Arabidopsis thaliana UGGT UDP-glucose:glycoprotein glucosyltransferase

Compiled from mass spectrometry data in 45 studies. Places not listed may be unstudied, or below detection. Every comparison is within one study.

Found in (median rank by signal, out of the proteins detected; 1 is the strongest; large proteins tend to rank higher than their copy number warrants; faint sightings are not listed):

- leaf epidermis; no. 370 of 3700 (1 study)
- embryo; no. 340 of 1900 (1 study)
- leaf epidermis (Arabidopsis thaliana with Fusarium graminearum); no. 620 of 3600 (1 study)
- cell suspension culture; no. 800 of 4800 (1 study)
- seed; no. 1500 of 7800 (1 study)
- root; no. 1300 of 5700 (6 studies, 780 to 1400)
- mature pollen; no. 1200 of 3700 (1 study)
- seedling; no. 1500 of 4800 (14 studies, middle half 1200 to 2200)
- whole plant; no. 1500 of 4500 (4 studies, 1200 to 2900)
- rosette; no. 1800 of 4600 (2 studies, 1400 to 2200)
- dry seed; no. 1400 of 2800 (1 study)
- cultured cells; no. 1800 of 3500 (3 studies, 830 to 2000)
- leaf; no. 1700 of 3000 (6 studies, 1000 to 2000)
- shoot; no. 2200 of 4400 (5 studies, 1700 to 3000)

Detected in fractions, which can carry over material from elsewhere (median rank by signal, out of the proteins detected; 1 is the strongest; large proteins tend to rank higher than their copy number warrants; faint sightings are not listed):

- seed, polysomes; no. 1000 of 5300 (1 study)
- cell suspension culture, soluble fraction; no. 1300 of 6000 (1 study)
- seed, monosomes; no. 1400 of 6300 (1 study)

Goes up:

- leaves of 28-day-old Arabidopsis thaliana plants | pNHP1 line vs wild type | 2.1-fold (n=3)
- leaves of 28-day-old Arabidopsis thaliana plants | pNHP2 line vs wild type | 1.9-fold (n=3)

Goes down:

- seeds of Arabidopsis thaliana accession Cvi-0 | imbibed (48 h) vs after-ripened seeds, monosomal fraction | 2.1-fold (n=3)

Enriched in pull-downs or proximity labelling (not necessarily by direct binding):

- streptavidin pull-downs from roots of Arabidopsis thaliana seedlings fed biotin | CASP1-TurboID vs cytosolic TurboID | 20-fold (n=3)
- streptavidin pull-downs from roots of Arabidopsis thaliana seedlings fed biotin | CASP1-TurboID vs plasma membrane TurboID (SYP122) | 22-fold (n=3)
- streptavidin pull-downs from biotin-treated 7-day-old Arabidopsis thaliana seedlings | GBPL3-TurboID-3HA pull-down vs wild-type control pull-down | quantified only in GBPL3 bait (n=2)